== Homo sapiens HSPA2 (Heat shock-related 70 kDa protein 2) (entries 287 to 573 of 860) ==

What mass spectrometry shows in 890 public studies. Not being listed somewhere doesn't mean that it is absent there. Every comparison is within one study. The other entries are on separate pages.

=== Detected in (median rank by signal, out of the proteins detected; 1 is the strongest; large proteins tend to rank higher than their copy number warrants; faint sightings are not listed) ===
- DKFZ-BT66 cells  rank 1400 of 5700 (1 study)
- Hs 578T cells  rank 1400 of 5500 (1 study)
- skin dermal-epidermal junction  rank 580 of 920 (1 study)
- mural thrombus  rank 790 of 1700 (1 study)
- 2-cell embryo  rank 1500 of 6100 (1 study)
- pancreatic tumor  rank 1400 of 5100 (4 studies, 1100 to 1800)
- Ishikawa cells  rank 1400 of 5400 (2 studies, 1300 to 1500)
- epithelium overlying fibroblastic foci  rank 960 of 2500 (1 study)
- keratinocytes  rank 1300 of 4300 (3 studies, 870 to 2900)
- K029A cells  rank 1600 of 6600 (1 study)
- SH-SY5Y cells  rank 1700 of 7500 (11 studies, middle half 1000 to 2200)
- BJ-5ta cells  rank 1600 of 6400 (1 study)
- mammary epithelial and breast cancer cell lines  rank 1300 of 4300 (1 study)
- choroid plexus organoids  rank 1600 of 6300 (1 study)
- MRC-5 cells  rank 1400 of 4700 (2 studies, 740 to 2000)
- iPSC-derived astrocytes (Homo sapiens with JC polyomavirus)  rank 1800 of 7600 (1 study)
- astrocytes (Homo sapiens with Severe acute respiratory syndrome coronavirus 2)  rank 1500 of 5600 (1 study)
- meninges  rank 1100 of 2800 (2 studies, 770 to 1400)
- exocrine pancreas parenchyma  rank 1600 of 5900 (1 study)
- trophectoderm stem cells  rank 1100 of 3000 (1 study)
- Purkinje cells  rank 1200 of 3400 (1 study)
- honeycomb cyst airway  rank 1200 of 3500 (1 study)
- cerebrospinal fluid  rank 740 of 1200 (2 studies, 500 to 980)
- blood neutrophils  rank 1400 of 4400 (4 studies, 180 to 2900)
- pancreatic islets  rank 1400 of 4700 (3 studies, 1200 to 1500)
- hTERT-BJ-5ta fibroblasts  rank 1000 of 2300 (1 study)
- pancreatic duct-like organoids  rank 1500 of 5200 (2 studies, 700 to 2400)
- adrenal gland  rank 1800 of 6900 (2 studies, 1100 to 2400)
- hepatic stellate cells  rank 1700 of 6400 (1 study)
- SCC13 cells  rank 1400 of 4400 (1 study)
- lung  rank 1400 of 4000 (8 studies, middle half 1300 to 1500)
- kidney tubular epithelial cells  rank 2100 of 9200 (1 study)
- pancreas  rank 1500 of 4500 (5 studies, 89 to 2400)
- brainstem organoids  rank 1200 of 3000 (1 study)
- Tig120 fibroblasts  rank 1300 of 3500 (1 study)
- iPS cells  rank 1400 of 3800 (2 studies, 1100 to 1600)
- medulloblastoma tumor  rank 2000 of 8300 (1 study)
- thrombus  rank 1100 of 2300 (1 study)
- A1847 cells  rank 1500 of 4400 (1 study)
- ReN-derived astrocytes  rank 1100 of 2300 (1 study)
- myoblasts (Homo sapiens with Zika virus)  rank 1300 of 3300 (1 study)
- astrocytes (Homo sapiens with Human immunodeficiency virus 1 with Severe acute respiratory syndrome coronavirus 2)  rank 1700 of 5600 (1 study)
- myotubes  rank 1600 of 4800 (1 study)
- embryonic stem cells  rank 1900 of 7100 (6 studies, 910 to 3700)
- air-liquid interface bronchial epithelial cultures (Homo sapiens with Rhinovirus C)  rank 990 of 1900 (1 study)
- olfactory mucosa  rank 1300 of 3300 (1 study)
- adipose tissue mast cells  rank 1200 of 3000 (1 study)
- TT cells  rank 2000 of 8100 (1 study)
- MEG-01 cells  rank 2000 of 7400 (1 study)
- JSQ-3 cells  rank 1300 of 3300 (1 study)
- 1BR3-hTERT cells  rank 2000 of 7400 (1 study)
- osteoblasts  rank 1900 of 7100 (1 study)
- WM239A cells  rank 1900 of 7200 (1 study)
- myoblasts  rank 1300 of 3400 (1 study)
- MDA-MB-468 cells  rank 2200 of 8800 (2 studies, 1500 to 2800)
- bone marrow stromal stem cells  rank 1400 of 3700 (1 study)
- iPSC-derived astrocytes  rank 1900 of 6800 (2 studies, 640 to 3200)
- PNT1A cells  rank 1700 of 5300 (1 study)
- A-498 cells  rank 2000 of 7400 (1 study)
- Ewing sarcoma xenograft tumors (Homo sapiens with Mus musculus)  rank 1800 of 5600 (1 study)
- induced hepatocytes  rank 1800 of 5900 (1 study)
- retina  rank 1500 of 4100 (2 studies, 100 to 3000)
- HUVEC  rank 1900 of 6500 (3 studies, 1000 to 4400)
- NCI-H1975 cells  rank 1800 of 5500 (2 studies, 1100 to 2500)
- ovary  rank 1500 of 3600 (2 studies, 120 to 2800)
- organotypic epidermis  rank 2000 of 6700 (1 study)
- skin-derived mast cells  rank 1600 of 4100 (1 study)
- induced neurons  rank 1900 of 5900 (5 studies, 600 to 3800)
- SW480 cells  rank 2000 of 6900 (7 studies, 65 to 3400)
- pericytes (Homo sapiens with Severe acute respiratory syndrome coronavirus 2)  rank 2000 of 6500 (1 study)
- neuroepithelial stem cells  rank 1400 of 3200 (1 study)
- pancreatic stroma  rank 1800 of 5300 (1 study)
- OVCAR-8 cells  rank 2000 of 6300 (2 studies, 1600 to 2400)
- HK-2 cells (Homo sapiens with Severe acute respiratory syndrome coronavirus 2)  rank 1600 of 4300 (1 study)
- Burkitt lymphoma tumor  rank 1800 of 4900 (1 study)
- osteosarcoma cells  rank 2200 of 7100 (1 study)
- PC-3 cells  rank 2100 of 6600 (8 studies, middle half 2000 to 3400)
- iPSC-derived cardiomyocytes  rank 2000 of 6000 (7 studies, 620 to 4200)
- colon organoids  rank 1900 of 5400 (2 studies)
- colorectal cancer organoids  rank 2100 of 6300 (2 studies, 68 to 4000)
- NT2-D1 cells  rank 1800 of 4800 (1 study)
- RERF-LC-KJ cells  rank 1500 of 3300 (1 study)
- cerebral organoids  rank 2000 of 5700 (4 studies, 53 to 4900)
- pericytes (Homo sapiens with Human immunodeficiency virus 1 with Severe acute respiratory syndrome coronavirus 2)  rank 2100 of 6500 (1 study)
- pancreatic stellate cells  rank 1700 of 4200 (1 study)
- sputum  rank 1200 of 1900 (2 studies, 1000 to 1300)
- valve interstitial cells  rank 2300 of 7600 (1 study)
- HCC1937 cells  rank 1700 of 4100 (1 study)
- C-28/I2 cells  rank 1700 of 3800 (1 study)
- DU145 cells  rank 2100 of 6200 (2 studies, 1400 to 2900)
- AMO-1 cells  rank 1400 of 2600 (1 study)
- bronchoalveolar lavage fluid  rank 1200 of 2000 (1 study)
- granulosa cells  rank 2100 of 5700 (1 study)
- podocytes  rank 1400 of 2700 (2 studies, 1400 to 1500)
- temporal artery  rank 1800 of 4200 (1 study)
- coronary artery smooth muscle cells  rank 1700 of 3600 (2 studies, 1500 to 1800)
- urine  rank 1300 of 2100 (2 studies, 1100 to 1500)
- pleura  rank 2100 of 5500 (1 study)
- proximal tubular epithelial cells  rank 2200 of 6400 (1 study)
- Huh7 cells (Homo sapiens with Severe acute respiratory syndrome coronavirus 2)  rank 2500 of 7600 (1 study)
- skin mast cells  rank 1500 of 2900 (1 study)
- NCI-H23 cells  rank 2200 of 6100 (2 studies, 1200 to 3300)
- EBC-1 cells  rank 2400 of 7100 (1 study)
- NCI-H2030 cells  rank 2300 of 6200 (1 study)
- epithelial cells  rank 1500 of 2900 (1 study)
- T cells  rank 1900 of 4400 (1 study)
- HCA2 fibroblasts  rank 1300 of 2000 (1 study)
- colon cancer cells  rank 2200 of 6100 (1 study)
- cancer cell lines  rank 2300 of 6600 (1 study)
- kidney organoids  rank 1700 of 3500 (1 study)
- NCI-H929 cells  rank 2700 of 8500 (1 study)
- 293T cells (Homo sapiens with Severe acute respiratory syndrome coronavirus 2)  rank 2500 of 7600 (1 study)
- JJN-3 cells  rank 2700 of 8400 (1 study)
- stem cell-derived cerebral organoids  rank 2200 of 5600 (1 study)
- hTERT RPE-1 cells  rank 2600 of 7800 (2 studies, 2300 to 2900)
- HEK293 cells  rank 2500 of 7100 (26 studies, middle half 1200 to 3700)
- nasal mucosa  rank 1900 of 4000 (1 study)
- synovial fibroblasts  rank 2300 of 6000 (1 study)
- 293T cells  rank 2600 of 7600 (1 study)
- SK-N-SH cells (Homo sapiens with West Nile virus)  rank 1700 of 3200 (1 study)
- pancreatic tumor stroma  rank 1300 of 1900 (1 study)
- ascending colon  rank 1400 of 2300 (1 study)
- lung tumor  rank 2200 of 5700 (4 studies, 2000 to 3700)
- pericytes  rank 2400 of 6500 (1 study)
- astrocytes  rank 1900 of 4000 (3 studies, 1400 to 2100)
- SK-N-SH cells (Homo sapiens with Japanese encephalitis virus)  rank 1700 of 3200 (1 study)
- MCF-7 cells  rank 2400 of 6100 (22 studies, middle half 1700 to 2900)
- liver  rank 2100 of 4800 (14 studies, middle half 490 to 2400)
- Ewing sarcoma cells  rank 2600 of 7300 (1 study)
- liver metastasis  rank 2600 of 7000 (1 study)
- H9 embryonic stem cells  rank 2100 of 4600 (1 study)
- renal proximal tubular epithelial cells (Homo sapiens with BK polyomavirus)  rank 2700 of 7500 (1 study)
- low-grade serous ovarian carcinoma cell lines  rank 2300 of 5500 (1 study)
- skull  rank 2200 of 5100 (1 study)
- HEK293T cells  rank 2500 of 6300 (17 studies, middle half 800 to 3500)
- Caki-2 cells  rank 1800 of 3300 (1 study)
- renal proximal tubular epithelial cells  rank 2700 of 7500 (1 study)
- gastric cancer cell lines  rank 2700 of 7500 (1 study)
- ileum  rank 1900 of 3500 (1 study)
- T47D cells  rank 2100 of 4300 (2 studies, 1600 to 2500)
- LNCaP cells  rank 2500 of 6300 (4 studies, 2000 to 5700)
- A375 cells  rank 2800 of 8000 (3 studies, 2500 to 4600)
- endothelial colony forming cells  rank 2900 of 8300 (1 study)
- HL-60 cells  rank 2000 of 3800 (1 study)
- mature monocyte-derived dendritic cells (Homo sapiens with human herpesvirus 2)  rank 2000 of 3800 (1 study)
- MCF10A cells  rank 2800 of 7200 (3 studies, 1500 to 2900)
- intestine  rank 1700 of 2600 (1 study)
- SK-N-SH cells  rank 1900 of 3300 (1 study)
- right ventricle myocardium  rank 1700 of 2600 (1 study)
- K562 cells  rank 3000 of 7900 (4 studies, 270 to 5100)
- SW620 cells  rank 2700 of 6700 (4 studies, 1300 to 3100)
- monocyte-derived mature dendritic cells (Homo sapiens with Human alphaherpesvirus 2)  rank 2100 of 3900 (1 study)
- myocardium  rank 1800 of 2800 (1 study)
- UT-7 cells  rank 2600 of 5900 (1 study)
- patient-derived tumoroids  rank 2700 of 6600 (1 study)
- iPSC-derived midbrain progenitor cells  rank 2700 of 6700 (1 study)
- OKF6/TERT1 cells  rank 2200 of 4100 (1 study)
- occipital artery  rank 2200 of 4200 (1 study)
- MDA-MB-231 cells  rank 2700 of 6400 (9 studies, middle half 1600 to 3900)
- bone marrow mesenchymal stromal cells  rank 2400 of 4800 (2 studies, 2300 to 2500)
- skeletal muscle myotubes  rank 2000 of 3300 (1 study)
- iPSC-derived myoblasts  rank 2600 of 5700 (1 study)
- cardiac endothelial cells  rank 3200 of 8400 (1 study)
- rectal cancer  rank 2200 of 4000 (1 study)
- hCMEC/D3 cells  rank 2000 of 3200 (1 study)
- TIG-3 cells  rank 2900 of 6700 (1 study)
- AsPC-1 cells  rank 2900 of 6700 (1 study)
- A673 cells  rank 2700 of 5900 (2 studies, 1300 to 4100)
- Panc 10.05 cells  rank 2600 of 5500 (1 study)
- Calu-3 cells (Homo sapiens with Severe acute respiratory syndrome coronavirus 2)  rank 3100 of 7400 (3 studies, 2300 to 3900)
- Caco-2 cells (Homo sapiens with Severe acute respiratory syndrome coronavirus 2)  rank 2800 of 6100 (2 studies, 1700 to 3900)
- blood outgrowth endothelial cells  rank 3300 of 8300 (1 study)
- skin tumor  rank 2900 of 6500 (1 study)
- pancreatic tumor epithelium  rank 2000 of 3200 (1 study)
- SaOS-2 cells  rank 2700 of 5400 (2 studies, 900 to 4400)
- THP-1 cells  rank 2800 of 5600 (8 studies, middle half 1800 to 3100)
- iPSC-derived midbrain dopaminergic neurons  rank 3000 of 6800 (2 studies, 1900 to 4200)
- LNCaP AI cells  rank 3000 of 6700 (1 study)
- pelvis  rank 2700 of 5400 (1 study)
- cardiac organoids  rank 2700 of 5200 (2 studies)
- DKFZ-BT40 cells  rank 2800 of 5600 (1 study)
- thyroid gland  rank 2400 of 4100 (2 studies, 2300 to 2500)
- H1299 cells  rank 3200 of 7500 (2 studies, 2100 to 4300)
- BT-20 cells  rank 2900 of 6000 (2 studies, 2400 to 3400)
- liver spheroids  rank 2900 of 5900 (1 study)
- AML cells  rank 2800 of 5700 (2 studies, 2400 to 3200)
- LGG275 astrocytoma cells  rank 2700 of 5300 (1 study)
- LX-2 cells  rank 3200 of 7300 (2 studies, 2300 to 4100)
- HPAF-II cells  rank 2700 of 4900 (1 study)
- intestinal organoid monolayers (Homo sapiens with microbial community)  rank 3000 of 6300 (1 study)
- tumor pericytes  rank 2800 of 5600 (1 study)
- LP-1 cells  rank 3400 of 8100 (1 study)
- LS180 cells  rank 4000 of 11000 (1 study)
- Kasumi-1 cells  rank 2500 of 4200 (1 study)
- N/TERT-1 keratinocytes  rank 3200 of 6900 (1 study)
- hESC-derived organoids  rank 3300 of 7200 (1 study)
- vertebra  rank 2900 of 5700 (1 study)
- KM12L4a cells  rank 2900 of 5600 (1 study)
- BT-474 cells  rank 2700 of 4800 (1 study)
- kidney endothelial cells  rank 3600 of 8500 (1 study)
- monocyte-derived mature dendritic cells  rank 2500 of 3900 (1 study)
- HEK293 Flp-In cells  rank 3700 of 8400 (1 study)
- HCT116 cells  rank 3400 of 7200 (11 studies, middle half 1900 to 4500)
- SW48 cells  rank 2300 of 3400 (1 study)
- monocyte-derived mature dendritic cells (Homo sapiens with Human alphaherpesvirus 1)  rank 2500 of 3900 (1 study)
- luminal progenitor cells  rank 3100 of 5800 (1 study)
- SeAx cells  rank 2400 of 3500 (1 study)
- mature monocyte-derived dendritic cells (Homo sapiens with human herpesvirus 1)  rank 2500 of 3800 (1 study)
- urothelial cells  rank 3600 of 7500 (1 study)
- cultured breast cell line  rank 3500 of 6900 (1 study)
- GAMG cells  rank 3600 of 7400 (1 study)
- Caco-2 cells  rank 3400 of 6800 (3 studies, 600 to 3800)
- iPSC-derived cardiac cells  rank 3500 of 6800 (1 study)
- Calu-3 cells  rank 3600 of 7400 (2 studies, 3000 to 4200)
- PSN1 cells  rank 4000 of 8900 (1 study)
- bronchial epithelial cells  rank 2900 of 4600 (2 studies, 2500 to 3300)
- HCC827 cells  rank 2900 of 4500 (2 studies, 440 to 5300)
- HFF cells infected with parasites (Toxoplasma gondii with Homo sapiens)  rank 2700 of 4000 (1 study)
- GP2d cells  rank 3400 of 6200 (1 study)
- liver endothelial cells  rank 4000 of 8400 (1 study)
- intestinal epithelial cell monolayers  rank 3200 of 5500 (1 study)
- THP-1 macrophages (Homo sapiens with Vaccinia virus)  rank 3700 of 7200 (1 study)
- iPSC-derived endothelial cells  rank 3500 of 6700 (1 study)
- SCaBER cells  rank 3200 of 5400 (1 study)
- H441 cells  rank 3800 of 7600 (1 study)
- urothelial cells (Homo sapiens with BK polyomavirus)  rank 3800 of 7500 (1 study)
- cultured cancer cells  rank 4000 of 8300 (1 study)
- BE(2)-C cells  rank 3800 of 7400 (1 study)
- Flp-In 293 cells  rank 3900 of 7700 (1 study)
- T-REx-293 cells  rank 4200 of 8900 (1 study)
- H460 cells  rank 3700 of 6500 (1 study)
- 1321N1 cells  rank 4700 of 11000 (1 study)
- skull bone marrow  rank 3000 of 4300 (1 study)
- IGROV1 cells  rank 3300 of 5200 (1 study)
- differentiated neural progenitor cells  rank 3500 of 5900 (1 study)
- TEX cells  rank 3800 of 6800 (1 study)
- HMy2.C1R cells  rank 4100 of 7700 (1 study)
- THP-1 macrophages  rank 3700 of 6300 (2 studies, 3600 to 3800)
- U937 cells  rank 4000 of 7300 (1 study)
- NIH:OVCAR-3 cells  rank 3300 of 4900 (1 study)
- cultured adipocytes  rank 3700 of 6000 (1 study)
- blastocyst  rank 3700 of 5800 (1 study)
- enteroids  rank 3900 of 6300 (1 study)
- IMR-90 cells  rank 4200 of 7500 (1 study)
- LM2 cells  rank 4200 of 7400 (1 study)
- SNU-423 cells  rank 4000 of 6600 (1 study)
- MV4-11 cells  rank 4000 of 6700 (3 studies, 1500 to 4600)
- glioma stem cells  rank 4600 of 8500 (2 studies, 2600 to 6500)
- HPAC cells  rank 4000 of 6100 (1 study)
- MIA PaCa-2 cells  rank 4300 of 7000 (3 studies, 90 to 4300)
- SW1463 cells  rank 4900 of 8600 (1 study)
- SK-N-BE(2) cells  rank 4400 of 6800 (2 studies, 3900 to 4800)
- aortic endothelial cells  rank 4900 of 8600 (1 study)
- bone marrow mesenchymal stem cells  rank 4500 of 7100 (1 study)
- mesenchymal stem cells  rank 4500 of 7200 (2 studies, 4400 to 4700)
- brain endothelial cells  rank 5000 of 8500 (1 study)
- SU.86.86 cells  rank 4800 of 7900 (1 study)
- iPSC-derived dopaminergic neurons  rank 5100 of 8800 (1 study)
- jejunal mucosa  rank 4400 of 6400 (1 study)
- OPM-2 cells  rank 5000 of 8100 (1 study)
- CD8+ CAR-T cells  rank 4400 of 6400 (1 study)
- Hep3B2.1-7 cells  rank 4600 of 6600 (1 study)
- KM12C cells  rank 4700 of 6800 (1 study)
- HT-1080 cells  rank 5300 of 8500 (2 studies, 5000 to 5600)
- SW1990 cells  rank 4800 of 7000 (1 study)
- T-ALL cells  rank 5100 of 7500 (1 study)
- LPS141 cells  rank 5400 of 8200 (1 study)
- LS1034 cells  rank 5500 of 7900 (1 study)
- lung endothelial cells  rank 5800 of 8500 (1 study)

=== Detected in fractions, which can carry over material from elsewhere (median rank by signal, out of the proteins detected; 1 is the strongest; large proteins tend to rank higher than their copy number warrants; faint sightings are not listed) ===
- HEK293T cells, microsomes  rank 14 of 6400 (1 study)
- HEK293T cells, REEP5-positive ER membrane vesicles  rank 13 of 3700 (1 study)
- HEK293T cells, SEC61b-positive ER membrane vesicles  rank 17 of 1700 (1 study)
- cerebral cortex, synaptoneurosomes  rank 52 of 5400 (1 study)
- NCCIT cells, membranes  rank 47 of 3400 (1 study)
- nasal epithelial cells, mucus  rank 57 of 4000 (1 study)
- H69AR cells, membranes  rank 27 of 830 (1 study)
- HIPEC cells, extracellular vesicles  rank 53 of 2200 (1 study)
- spinal cord, synaptoneurosomes  rank 84 of 5500 (1 study)
- retina, extracellular vesicles  rank 42 of 1300 (1 study)
- bronchial epithelial cells, mucus  rank 76 of 4000 (1 study)
- MRC-5 cells, membranes  rank 38 of 870 (1 study)
- brain, sarkosyl-insoluble fraction  rank 86 of 2500 (1 study)
- brain white matter, myelin  rank 120 of 4600 (1 study)
- HIPEC cells, extracellular vesicles (Homo sapiens with Human betaherpesvirus 5)  rank 90 of 2300 (1 study)
- liver, RIPA-soluble fraction  rank 100 of 2200 (1 study)
- angular gyrus, sarkosyl-insoluble fraction  rank 190 of 7500 (1 study)
- Jurkat cells, extracellular vesicles  rank 92 of 1600 (1 study)